Arabidopsis thaliana RBP45A Polyadenylate-binding protein RBP45A

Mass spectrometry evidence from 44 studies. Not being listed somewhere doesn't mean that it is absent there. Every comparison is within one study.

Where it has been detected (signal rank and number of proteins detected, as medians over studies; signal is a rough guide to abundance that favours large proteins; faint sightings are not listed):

• mature pollen | #340 of 3700 (1 study)
• cell suspension culture | #510 of 4800 (1 study)
• embryo | #730 of 1900 (1 study)
• cultured cells | #1200 of 3500 (3 studies, 1100 to 1500)
• whole plant | #1400 of 4900 (3 studies, 1300 to 1900)
• seedling | #1600 of 4800 (14 studies, middle half 1100 to 2100)
• leaf | #1700 of 3200 (3 studies, 1500 to 2300)
• shoot | #2000 of 4400 (3 studies, 1900 to 3600)
• dry seed | #1600 of 2800 (1 study)
• rosette | #1900 of 4000 (2 studies, 740 to 3100)
• seed | #3200 of 7800 (1 study)
• leaf epidermis (Arabidopsis thaliana with Fusarium graminearum) | #2500 of 3600 (1 study)
• root | #3200 of 5700 (6 studies, 990 to 5200)

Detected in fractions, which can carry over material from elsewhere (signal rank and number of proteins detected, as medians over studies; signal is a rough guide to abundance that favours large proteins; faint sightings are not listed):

• cell suspension culture, soluble fraction | #290 of 6000 (1 study)

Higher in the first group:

• simultaneous copper and iron deficiency vs control — rosette leaves of hydroponically grown Arabidopsis thaliana Col-0 plants — 2.2× (n=4)
• 150 mM NaCl for 2 days vs untreated, in Col-0 — seedlings of Arabidopsis thaliana Col-0 — 1.7× (n=3)
• lincomycin vs untreated, in gun1-102 mutant — 6-day-old Arabidopsis thaliana gun1-102 mutant seedlings — 3.6× (n=3)

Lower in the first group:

• 72 h vs 48 h after imbibition — seeds of Arabidopsis thaliana Col-0 — 2.7× (n=3)

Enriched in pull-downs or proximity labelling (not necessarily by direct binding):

• UV crosslinked vs non-crosslinked oligo(dT) capture — oligo(dT) RNA interactome capture pull-downs from leaves of mature Arabidopsis thaliana Col-0 plants — 270× (n=4)
• K48-linked tetraubiquitin pull-down vs monoubiquitin — pull-downs from leaves of four-week-old Arabidopsis thaliana plants 24 h after inoculation with Pseudomonas syringae pv. maculicola ES4326 — quantified only in K48 chains (n=3)
• PNET1-TurboID pull-down vs wild type — streptavidin pull-downs of biotinylated proteins from 4-day-old Arabidopsis thaliana seedlings — quantified only in PNET1-TurboID (n=2)